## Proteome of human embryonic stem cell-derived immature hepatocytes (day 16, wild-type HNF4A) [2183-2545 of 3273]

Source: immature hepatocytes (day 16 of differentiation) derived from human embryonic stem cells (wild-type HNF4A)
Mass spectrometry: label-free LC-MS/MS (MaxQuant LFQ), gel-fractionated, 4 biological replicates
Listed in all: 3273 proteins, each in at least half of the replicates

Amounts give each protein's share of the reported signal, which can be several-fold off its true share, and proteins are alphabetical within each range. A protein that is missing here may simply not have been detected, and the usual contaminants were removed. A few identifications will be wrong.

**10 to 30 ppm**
AASDHPPT, L-aminoadipate-semialdehyde dehydrogenase-phosphopantetheinyl transferase [Q9NRN7]
ABHD12, Lysophosphatidylserine lipase ABHD12 [Q8N2K0]
ACE, Angiotensin-converting enzyme [P12821]
ACOX2, Peroxisomal acyl-coenzyme A oxidase 2 [Q99424]
ACSF3, Malonate--CoA ligase ACSF3, mitochondrial [Q4G176]
ACTA1, Actin, alpha skeletal muscle [P68133]
ADA, Adenosine deaminase [P00813]
ADSS2, Adenylosuccinate synthetase isozyme 2 [P30520]
AGPAT3, 1-acyl-sn-glycerol-3-phosphate acyltransferase gamma [Q9NRZ7]
AIDA, Axin interactor, dorsalization-associated protein [Q96BJ3]
AKAP1, A-kinase anchor protein 1, mitochondrial [Q92667]
AKR1D1, Aldo-keto reductase family 1 member D1 [P51857]
ALCAM, CD166 antigen [Q13740]
ALDH16A1, Aldehyde dehydrogenase family 16 member A1 [Q8IZ83]
ALG1, Chitobiosyldiphosphodolichol beta-mannosyltransferase [Q9BT22]
ALG9, Alpha-1,2-mannosyltransferase ALG9 [Q9H6U8]
AMFR, E3 ubiquitin-protein ligase AMFR [Q9UKV5]
AMPD2, AMP deaminase 2 [Q01433]
ANKRD17, Ankyrin repeat domain-containing protein 17 [O75179]
AP1S2, AP-1 complex subunit sigma-2 [P56377]
APH1A, Gamma-secretase subunit APH-1A [Q96BI3]
AQR, RNA helicase aquarius [O60306]
ARAP1, Arf-GAP with Rho-GAP domain, ANK repeat and PH domain-containing protein 1 [Q96P48]
ARHGAP17, Rho GTPase-activating protein 17 [Q68EM7]
ARHGAP5, Rho GTPase-activating protein 5 [Q13017]
ARL2BP, ADP-ribosylation factor-like protein 2-binding protein [Q9Y2Y0]
ARMC1, Armadillo repeat-containing protein 1 [Q9NVT9]
ARRB1, Beta-arrestin-1 [P49407]
ATF7IP, Activating transcription factor 7-interacting protein 1 [Q6VMQ6]
ATOX1, Copper transport protein ATOX1 [O00244]
ATP11C, Phospholipid-transporting ATPase IG [Q8NB49]
ATP9A, Probable phospholipid-transporting ATPase IIA [O75110]
ATRN, Attractin [O75882]
B4GALT4, Beta-1,4-galactosyltransferase 4 [O60513]
BCAT1, Branched-chain-amino-acid aminotransferase, cytosolic [P54687]
BIRC6, Dual E2 ubiquitin-conjugating enzyme/E3 ubiquitin-protein ligase BIRC6 [Q9NR09]
BLOC1S1, Biogenesis of lysosome-related organelles complex 1 subunit 1 [P78537]
BLVRA, Biliverdin reductase A [P53004]
BOD1L1, Biorientation of chromosomes in cell division protein 1-like 1 [Q8NFC6]
BORCS5, BLOC-1-related complex subunit 5 [Q969J3]
BRCC3, Lys-63-specific deubiquitinase BRCC36 [P46736]
BRK1, Protein BRICK1 [Q8WUW1]
CAP2, Adenylyl cyclase-associated protein 2 [P40123]
CARS2, Probable cysteine--tRNA ligase, mitochondrial [Q9HA77]
CBFB, Core-binding factor subunit beta [Q13951]
CBR1, Carbonyl reductase [NADPH] 1 [P16152]
CCAR1, Cell division cycle and apoptosis regulator protein 1 [Q8IX12]
CCDC25, Coiled-coil domain-containing protein 25 [Q86WR0]
CD59, CD59 glycoprotein [P13987]
CEACAM1, Cell adhesion molecule CEACAM1 [P13688]
CERT1, Ceramide transfer protein [Q9Y5P4]
CHCHD2/CHCHD2P9, Coiled-coil-helix-coiled-coil-helix domain-containing protein 2 [Q9Y6H1]
CHMP2A, Charged multivesicular body protein 2a [O43633]
CHMP5, Charged multivesicular body protein 5 [Q9NZZ3]
CHMP6, Charged multivesicular body protein 6 [Q96FZ7]
CIAO2A, Cytosolic iron-sulfur assembly component 2A [Q9H5X1]
CIAO2B, Cytosolic iron-sulfur assembly component 2B [Q9Y3D0]
CLCC1, Chloride channel CLIC-like protein 1 [Q96S66]
CLDN1, Claudin-1 [O95832]
CLIC6, Chloride intracellular channel protein 6 [Q96NY7]
CLPX, ATP-dependent clpX-like chaperone, mitochondrial [O76031]
CLYBL, Citramalyl-CoA lyase, mitochondrial [Q8N0X4]
CMAS, N-acylneuraminate cytidylyltransferase [Q8NFW8]
CMC1, COX assembly mitochondrial protein homolog [Q7Z7K0]
CMTM6, CKLF-like MARVEL transmembrane domain-containing protein 6 [Q9NX76]
CNP, 2',3'-cyclic-nucleotide 3'-phosphodiesterase [P09543]
CNPY3, Protein canopy homolog 3 [Q9BT09]
COL14A1, Collagen alpha-1(XIV) chain [Q05707]
COL4A1, Collagen alpha-1(IV) chain [P02462]
COMMD8, COMM domain-containing protein 8 [Q9NX08]
COPS7B, COP9 signalosome complex subunit 7b [Q9H9Q2]
COQ9, Ubiquinone biosynthesis protein COQ9, mitochondrial [O75208]
CRACD, Capping protein-inhibiting regulator of actin dynamics [Q6ZU35]
CST3, Cystatin-C [P01034]
CSTF1, Cleavage stimulation factor subunit 1 [Q05048]
CUL5, Cullin-5 [Q93034]
CXADR, Coxsackievirus and adenovirus receptor [P78310]
CZIB, CXXC motif containing zinc binding protein [Q9NWV4]
DCP1A, mRNA-decapping enzyme 1A [Q9NPI6]
DDC, Aromatic-L-amino-acid decarboxylase [P20711]
DDX42, ATP-dependent RNA helicase DDX42 [Q86XP3]
DEGS1, Sphingolipid delta(4)-desaturase DES1 [O15121]
DHRS11, Dehydrogenase/reductase SDR family member 11 [Q6UWP2]
DNAJA1, DnaJ homolog subfamily A member 1 [P31689]
DUSP23, Dual specificity protein phosphatase 23 [Q9BVJ7]
DYNLL1, Dynein light chain 1, cytoplasmic [P63167]
DYNLL2, Dynein light chain 2, cytoplasmic [Q96FJ2]
EARS2, Nondiscriminating glutamyl-tRNA synthetase EARS2, mitochondrial [Q5JPH6]
EIF3J, Eukaryotic translation initiation factor 3 subunit J [O75822]
EMC7, Endoplasmic reticulum membrane protein complex subunit 7 [Q9NPA0]
ENDOD1, Endonuclease domain-containing 1 protein [O94919]
ENO2, Gamma-enolase [P09104]
EPB41L1, Band 4.1-like protein 1 [Q9H4G0]
EPHA2, Ephrin type-A receptor 2 [P29317]
ERG28, Ergosterol biosynthetic protein 28 homolog [Q9UKR5]
ERLIN2, Erlin-2 [O94905]
ESRP1, Epithelial splicing regulatory protein 1 [Q6NXG1]
EXOC4, Exocyst complex component 4 [Q96A65]
EXOC7, Exocyst complex component 7 [Q9UPT5]
EXOSC3, Exosome complex component RRP40 [Q9NQT5]
EXOSC7, Exosome complex component RRP42 [Q15024]
FADD, FAS-associated death domain protein [Q13158]
FAH, Fumarylacetoacetase [P16930]
FAM241B, Protein FAM241B [Q96D05]
FARP1, FERM, ARHGEF and pleckstrin domain-containing protein 1 [Q9Y4F1]
FAU, Ubiquitin-like FUBI-ribosomal protein eS30 fusion protein [P62861]
FBLIM1, Filamin-binding LIM protein 1 [Q8WUP2]
FBXO2, F-box only protein 2 [Q9UK22]
FBXO6, F-box only protein 6 [Q9NRD1]
FDXR, NADPH:adrenodoxin oxidoreductase, mitochondrial [P22570]
FKBP8, Peptidyl-prolyl cis-trans isomerase FKBP8 [Q14318]
FLVCR1, Choline/ethanolamine transporter FLVCR1 [Q9Y5Y0]
FNTA, Protein farnesyltransferase/geranylgeranyltransferase type-1 subunit alpha [P49354]
FUNDC2, FUN14 domain-containing protein 2 [Q9BWH2]
FXR1, RNA-binding protein FXR1 [P51114]
G3BP2, Ras GTPase-activating protein-binding protein 2 [Q9UN86]
GALT, Galactose-1-phosphate uridylyltransferase [P07902]
GET4, Golgi to ER traffic protein 4 homolog [Q7L5D6]
GLIPR2, Golgi-associated plant pathogenesis-related protein 1 [Q9H4G4]
GMPPB, Mannose-1-phosphate guanylyltransferase catalytic subunit beta [Q9Y5P6]
GNG5, Guanine nucleotide-binding protein G(I)/G(S)/G(O) subunit gamma-5 [P63218]
GOLGA5, Golgin subfamily A member 5 [Q8TBA6]
GOLIM4, Golgi integral membrane protein 4 [O00461]
GSTM2, Glutathione S-transferase Mu 2 [P28161]
H2AZ2/H2AZ1, Histone H2A.V [Q71UI9]
HARS2, Histidine--tRNA ligase, mitochondrial [P49590]
HDGFL2, Hepatoma-derived growth factor-related protein 2 [Q7Z4V5]
HERC4, Probable E3 ubiquitin-protein ligase HERC4 [Q5GLZ8]
HGSNAT, Heparan-alpha-glucosaminide N-acetyltransferase [Q68CP4]
HINT3, Adenosine 5'-monophosphoramidase HINT3 [Q9NQE9]
HLA-C, HLA class I histocompatibility antigen, C alpha chain [P10321]
HPRT1, Hypoxanthine-guanine phosphoribosyltransferase [P00492]
HSDL1, Inactive hydroxysteroid dehydrogenase-like protein 1 [Q3SXM5]
HSPA13, Heat shock 70 kDa protein 13 [P48723]
HSPB8, Heat shock protein beta-8 [Q9UJY1]
IAH1, Isoamyl acetate-hydrolyzing esterase 1 homolog [Q2TAA2]
IDH3G, Isocitrate dehydrogenase [NAD] subunit gamma, mitochondrial [P51553]
IGBP1, Immunoglobulin-binding protein 1 [P78318]
IGF1R, Insulin-like growth factor 1 receptor [P08069]
IL18, Interleukin-18 [Q14116]
IL6ST, Interleukin-6 receptor subunit beta [P40189]
IMPA2, Inositol monophosphatase 2 [O14732]
INTS1, Integrator complex subunit 1 [Q8N201]
IWS1, Protein IWS1 homolog [Q96ST2]
JPT2, Jupiter microtubule associated homolog 2 [Q9H910]
KDSR, 3-ketodihydrosphingosine reductase [Q06136]
KLC1, Kinesin light chain 1 [Q07866]
KPNA2, Importin subunit alpha-1 [P52292]
KRAS, GTPase KRas [P01116]
LACTB2, Endoribonuclease LACTB2 [Q53H82]
LANCL1, Glutathione S-transferase LANCL1 [O43813]
LBR, Delta(14)-sterol reductase LBR [Q14739]
LPP, Lipoma-preferred partner [Q93052]
LRATD2, Protein LRATD2 [Q96KN1]
LRRC57, Leucine-rich repeat-containing protein 57 [Q8N9N7]
MAGT1, Dolichyl-diphosphooligosaccharide--protein glycosyltransferase subunit MAGT1 [Q9H0U3]
MAP1A, Microtubule-associated protein 1A [P78559]
MAP4K4, Mitogen-activated protein kinase kinase kinase kinase 4 [O95819]
MCM2, DNA replication licensing factor MCM2 [P49736]
MED20, Mediator of RNA polymerase II transcription subunit 20 [Q9H944]
METAP1, Methionine aminopeptidase 1 [P53582]
MGAT1, Alpha-1,3-mannosyl-glycoprotein 2-beta-N-acetylglucosaminyltransferase [P26572]
MGMT, Methylated-DNA--protein-cysteine methyltransferase [P16455]
MMAA, Methylmalonic aciduria type A protein, mitochondrial [Q8IVH4]
MPZL1, Myelin protein zero-like protein 1 [O95297]
MRC2, C-type mannose receptor 2 [Q9UBG0]
MRPL16, Large ribosomal subunit protein uL16m [Q9NX20]
MRPL24, Large ribosomal subunit protein uL24m [Q96A35]
MRPL28, Large ribosomal subunit protein bL28m [Q13084]
MRPL34, Large ribosomal subunit protein bL34m [Q9BQ48]
MRPL44, Large ribosomal subunit protein mL44 [Q9H9J2]
MRPL57, Large ribosomal subunit protein mL63 [Q9BQC6]
MRPS11, Small ribosomal subunit protein uS11m [P82912]
MRPS12, Small ribosomal subunit protein uS12m [O15235]
MRPS15, Small ribosomal subunit protein uS15m [P82914]
MRPS18B, Small ribosomal subunit protein mS40 [Q9Y676]
MRPS30, Large ribosomal subunit protein mL65 [Q9NP92]
MRPS6, Small ribosomal subunit protein bS6m [P82932]
MRPS9, Small ribosomal subunit protein uS9m [P82933]
MSH2, DNA mismatch repair protein Msh2 [P43246]
MSRB2, Methionine-R-sulfoxide reductase B2, mitochondrial [Q9Y3D2]
MT-CYB, Cytochrome b [P00156]
MT-ND5, NADH-ubiquinone oxidoreductase chain 5 [P03915]
MTRES1, Mitochondrial transcription rescue factor 1 [Q9P0P8]
MTREX, Exosome RNA helicase MTR4 [P42285]
MVD, Diphosphomevalonate decarboxylase [P53602]
MXRA7, Matrix-remodeling-associated protein 7 [P84157]
MYL3, Myosin light chain 3 [P08590]
NAALAD2, N-acetylated-alpha-linked acidic dipeptidase 2 [Q9Y3Q0]
NAPRT, Nicotinate phosphoribosyltransferase [Q6XQN6]
NCEH1, Neutral cholesterol ester hydrolase 1 [Q6PIU2]
NDUFA11, NADH dehydrogenase [ubiquinone] 1 alpha subcomplex subunit 11 [Q86Y39]
NDUFAB1, Acyl carrier protein, mitochondrial [O14561]
NDUFC2/NDUFC2-KCTD14, NADH dehydrogenase [ubiquinone] 1 subunit C2 [O95298]
NECAP2, Adaptin ear-binding coat-associated protein 2 [Q9NVZ3]
NEDD4L, E3 ubiquitin-protein ligase NEDD4-like [Q96PU5]
NES, Nestin [P48681]
NFS1, Cysteine desulfurase [Q9Y697]
NHLRC3, NHL repeat-containing protein 3 [Q5JS37]
NIBAN2, Protein Niban 2 [Q96TA1]
NRBP1, Nuclear receptor-binding protein [Q9UHY1]
NRDC, Nardilysin [O43847]
NT5DC1, 5'-nucleotidase domain-containing protein 1 [Q5TFE4]
NUP58, Nucleoporin p58/p45 [Q9BVL2]
OSBPL11, Oxysterol-binding protein-related protein 11 [Q9BXB4]
OSBPL9, Oxysterol-binding protein-related protein 9 [Q96SU4]
OXSR1, Serine/threonine-protein kinase OSR1 [O95747]
PAIP1, Polyadenylate-binding protein-interacting protein 1 [Q9H074]
PALS1, Protein PALS1 [Q8N3R9]
PAXX, Protein PAXX [Q9BUH6]
PBXIP1, Pre-B-cell leukemia transcription factor-interacting protein 1 [Q96AQ6]
PCDH7, Protocadherin-7 [O60245]
PDE12, 2',5'-phosphodiesterase 12 [Q6L8Q7]
PDE5A, cGMP-specific 3',5'-cyclic phosphodiesterase [O76074]
PDIA5, Protein disulfide-isomerase A5 [Q14554]
PDLIM5, PDZ and LIM domain protein 5 [Q96HC4]
PDP1, [Pyruvate dehydrogenase [acetyl-transferring]]-phosphatase 1, mitochondrial [Q9P0J1]
PDPR, Pyruvate dehydrogenase phosphatase regulatory subunit, mitochondrial [Q8NCN5]
PGAM5, Serine/threonine-protein phosphatase PGAM5, mitochondrial [Q96HS1]
PGGT1B, Geranylgeranyl transferase type-1 subunit beta [P53609]
PGM2L1, Glucose 1,6-bisphosphate synthase [Q6PCE3]
PGP, Glycerol-3-phosphate phosphatase [A6NDG6]
PHF5A, PHD finger-like domain-containing protein 5A [Q7RTV0]
PIN4, Peptidyl-prolyl cis-trans isomerase NIMA-interacting 4 [Q9Y237]
PKP2, Plakophilin-2 [Q99959]
PLCG1, 1-phosphatidylinositol 4,5-bisphosphate phosphodiesterase gamma-1 [P19174]
PLD1, Phospholipase D1 [Q13393]
PLD2, Phospholipase D2 [O14939]
PLEC, Plectin [Q15149]
PMM2, Phosphomannomutase 2 [O15305]
POGLUT3, Protein O-glucosyltransferase 3 [Q7Z4H8]
POLR1A, DNA-directed RNA polymerase I subunit RPA1 [O95602]
PPM1H, Protein phosphatase 1H [Q9ULR3]
PPOX, Protoporphyrinogen oxidase [P50336]
PPP1CC, Serine/threonine-protein phosphatase PP1-gamma catalytic subunit [P36873]
PPT2, Lysosomal thioesterase PPT2 [A2ABN6]
PRKAA1, 5'-AMP-activated protein kinase catalytic subunit alpha-1 [Q13131]
PRKCI, Protein kinase C iota type [P41743]
PRPF19, Pre-mRNA-processing factor 19 [Q9UMS4]
PRPF40A, Pre-mRNA-processing factor 40 homolog A [O75400]
PRPSAP2, Phosphoribosyl pyrophosphate synthase-associated protein 2 [O60256]
PSMB8, Proteasome subunit beta type-8 [P28062]
PTER, N-acetyltaurine hydrolase [Q96BW5]
PTS, 6-pyruvoyl tetrahydrobiopterin synthase [Q03393]
PUF60, Poly(U)-binding-splicing factor PUF60 [Q9UHX1]
PUS1, Pseudouridylate synthase 1 homolog [Q9Y606]
PXMP2, Peroxisomal membrane protein 2 [Q9NR77]
QNG1, Queuosine 5'-phosphate N-glycosylase/hydrolase [Q5T6V5]
RAB11FIP1, Rab11 family-interacting protein 1 [Q6WKZ4]
RAB34, Ras-related protein Rab-34 [Q9BZG1]
RAB8B, Ras-related protein Rab-8B [Q92930]
RABAC1, Prenylated Rab acceptor protein 1 [Q9UI14]
RABGGTB, Geranylgeranyl transferase type-2 subunit beta [P53611]
RABIF, Guanine nucleotide exchange factor MSS4 [P47224]
RAC3, Ras-related C3 botulinum toxin substrate 3 [P60763]
RAD23A, UV excision repair protein RAD23 homolog A [P54725]
RAVER1, Ribonucleoprotein PTB-binding 1 [Q8IY67]
RBM14, RNA-binding protein 14 [Q96PK6]
RBM4/RBM4B, RNA-binding protein 4 [Q9BWF3]
RBPMS, RNA-binding protein with multiple splicing [Q93062]
RGN, Regucalcin [Q15493]
RIC8A, Chaperone Ric-8A [Q9NPQ8]
RPA2, Replication protein A 32 kDa subunit [P15927]
RPE, Ribulose-phosphate 3-epimerase [Q96AT9]
RPL28, Large ribosomal subunit protein eL28 [P46779]
RPL35A, Large ribosomal subunit protein eL33 [P18077]
RPL8, Large ribosomal subunit protein uL2 [P62917]
RPS27L, Ribosomal protein eS27-like [Q71UM5]
RRM2, Ribonucleoside-diphosphate reductase subunit M2 [P31350]
RRM2B, Ribonucleoside-diphosphate reductase subunit M2 B [Q7LG56]
RWDD4, RWD domain-containing protein 4 [Q6NW29]
SBNO1, Protein strawberry notch homolog 1 [A3KN83]
SCO2, Protein SCO2 homolog, mitochondrial [O43819]
SCPEP1, Retinoid-inducible serine carboxypeptidase [Q9HB40]
SCRN1, Secernin-1 [Q12765]
SDF2L1, Stromal cell-derived factor 2-like protein 1 [Q9HCN8]
SDF4, 45 kDa calcium-binding protein [Q9BRK5]
SDHD, Succinate dehydrogenase [ubiquinone] cytochrome b small subunit, mitochondrial [O14521]
SEC23B, Protein transport protein Sec23B [Q15437]
SEC63, Translocation protein SEC63 homolog [Q9UGP8]
SELENBP1, Methanethiol oxidase [Q13228]
SEPTIN10, Septin-10 [Q9P0V9]
SERPINA3, Alpha-1-antichymotrypsin [P01011]
SERPINE2, Glia-derived nexin [P07093]
SERPING1, Plasma protease C1 inhibitor [P05155]
SF3A2, Splicing factor 3A subunit 2 [Q15428]
SGPP1, Sphingosine-1-phosphate phosphatase 1 [Q9BX95]
SH3GLB2, Endophilin-B2 [Q9NR46]
SIN3A, Paired amphipathic helix protein Sin3a [Q96ST3]
SKIC2, Superkiller complex protein 2 [Q15477]
SLC15A4, Solute carrier family 15 member 4 [Q8N697]
SLC25A21, Mitochondrial 2-oxodicarboxylate carrier [Q9BQT8]
SLC27A3, Long-chain fatty acid transport protein 3 [Q5K4L6]
SLC27A4, Long-chain fatty acid transport protein 4 [Q6P1M0]
SLC2A5, Solute carrier family 2, facilitated glucose transporter member 5 [P22732]
SLC30A9, Proton-coupled zinc antiporter SLC30A9, mitochondrial [Q6PML9]
SLC31A1, High affinity copper uptake protein 1 [O15431]
SLC33A1, Acetyl-coenzyme A transporter 1 [O00400]
SLC36A1, Proton-coupled amino acid transporter 1 [Q7Z2H8]
SLC43A1, Large neutral amino acids transporter small subunit 3 [O75387]
SLC7A11, Cystine/glutamate transporter [Q9UPY5]
SMAP, Small acidic protein [O00193]
SMIM1, Small integral membrane protein 1 [B2RUZ4]
SMIM20, Small integral membrane protein 20 [Q8N5G0]
SNAP29, Synaptosomal-associated protein 29 [O95721]
SNF8, Vacuolar-sorting protein SNF8 [Q96H20]
SNX27, Sorting nexin-27 [Q96L92]
SNX4, Sorting nexin-4 [O95219]
SNX9, Sorting nexin-9 [Q9Y5X1]
SPG21, Maspardin [Q9NZD8]
SPTBN2, Spectrin beta chain, non-erythrocytic 2 [O15020]
SRSF7, Serine/arginine-rich splicing factor 7 [Q16629]
STAM, Signal transducing adapter molecule 1 [Q92783]
STRN3, Striatin-3 [Q13033]
STRN4, Striatin-4 [Q9NRL3]
STXBP3, Syntaxin-binding protein 3 [O00186]
SUSD2, Sushi domain-containing protein 2 [Q9UGT4]
TBC1D13, TBC1 domain family member 13 [Q9NVG8]
TCIRG1, V-type proton ATPase 116 kDa subunit a 3 [Q13488]
TEX264, Testis-expressed protein 264 [Q9Y6I9]
THOC1, THO complex subunit 1 [Q96FV9]
THOC6, THO complex subunit 6 [Q86W42]
THOC7, THO complex subunit 7 [Q6I9Y2]
THYN1, Thymocyte nuclear protein 1 [Q9P016]
TIGAR, Fructose-2,6-bisphosphatase TIGAR [Q9NQ88]
TIMM17B, Mitochondrial import inner membrane translocase subunit Tim17-B [O60830]
TMEM164, Transmembrane protein 164 [Q5U3C3]
TMEM167A, Protein kish-A [Q8TBQ9]
TMEM30A, Cell cycle control protein 50A [Q9NV96]
TMEM70, Transmembrane protein 70, mitochondrial [Q9BUB7]
TMOD3, Tropomodulin-3 [Q9NYL9]
TNPO3, Transportin-3 [Q9Y5L0]
TNS3, Tensin-3 [Q68CZ2]
TPP2, Tripeptidyl-peptidase 2 [P29144]
TRAPPC5, Trafficking protein particle complex subunit 5 [Q8IUR0]
TRAPPC8, Trafficking protein particle complex subunit 8 [Q9Y2L5]
TTC1, Tetratricopeptide repeat protein 1 [Q99614]
TTC19, Tetratricopeptide repeat protein 19, mitochondrial [Q6DKK2]
TTN, Titin [Q8WZ42]
TUBB2A, Tubulin beta-2A chain [Q13885]
UBAP2, Ubiquitin-associated protein 2 [Q5T6F2]
UBAP2L, Ubiquitin-associated protein 2-like [Q14157]
UBE2D1/UBE2D4, Ubiquitin-conjugating enzyme E2 D1 [P51668]
UBL4A, Ubiquitin-like protein 4A [P11441]
UBQLN4, Ubiquilin-4 [Q9NRR5]
UBXN1, UBX domain-containing protein 1 [Q04323]
UBXN7, UBX domain-containing protein 7 [O94888]
UFL1, E3 UFM1-protein ligase 1 [O94874]
UQCC2, Ubiquinol-cytochrome c reductase complex assembly factor 2 [Q9BRT2]
UROD, Uroporphyrinogen decarboxylase [P06132]
VMA12, Vacuolar ATPase assembly protein VMA12 [Q8N511]
VMP1, Vacuole membrane protein 1 [Q96GC9]
VTI1A, Vesicle transport through interaction with t-SNAREs homolog 1A [Q96AJ9]
WASF2, Actin-binding protein WASF2 [Q9Y6W5]
WASHC4, WASH complex subunit 4 [Q2M389]
WASHC5, WASH complex subunit 5 [Q12768]
WDR82, WD repeat-containing protein 82 [Q6UXN9]
WTAP, Pre-mRNA-splicing regulator WTAP [Q15007]
YIF1A, Protein YIF1A [O95070]
YIPF4, Protein YIPF4 [Q9BSR8]
YTHDF3, YTH domain-containing family protein 3 [Q7Z739]
ZDHHC5, Palmitoyltransferase ZDHHC5 [Q9C0B5]
ZNF207, BUB3-interacting and GLEBS motif-containing protein ZNF207 [O43670]